== Solute carrier family 25 member 3 (slc25a3b) in Danio rerio ==

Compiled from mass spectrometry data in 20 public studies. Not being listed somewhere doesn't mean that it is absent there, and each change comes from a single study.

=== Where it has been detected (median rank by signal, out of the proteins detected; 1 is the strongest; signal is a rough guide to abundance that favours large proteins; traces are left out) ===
• heart atrium — rank 18 of 830 (1 study)
• larva — rank 82 of 3700 (2 studies, 32 to 130)
• heart — rank 66 of 1200 (1 study)
• atrium — rank 160 of 5300 (1 study)
• ventricle — rank 170 of 5000 (1 study)
• telencephalon — rank 95 of 700 (1 study)
• PAC2 cells — rank 290 of 6400 (1 study)
• larval trunk — rank 290 of 5700 (1 study)
• sperm — rank 260 of 4700 (1 study)
• medulla oblongata — rank 95 of 580 (1 study)
• tectum and habenula — rank 130 of 720 (1 study)
• endothelial cells — rank 230 of 2000 (1 study)
• liver — rank 350 of 3000 (2 studies, 310 to 390)
• heart ventricle — rank 140 of 440 (1 study)
• testis — rank 300 of 1100 (1 study)
• gastrointestinal tract — rank 450 of 1700 (1 study)
• eye — rank 890 of 2700 (1 study)
• embryo — rank 860 of 1500 (3 studies, 160 to 1100)

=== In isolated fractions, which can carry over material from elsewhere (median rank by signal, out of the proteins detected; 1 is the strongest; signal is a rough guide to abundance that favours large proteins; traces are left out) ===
• brain, myelin — rank 79 of 480 (1 study)
• heart ventricle, decellularized extracellular matrix — rank 100 of 360 (1 study)
• skeletal muscle, mitochondria — rank 180 of 1100 (1 study)
• retina photoreceptors, outer segments — rank 270 of 1000 (1 study)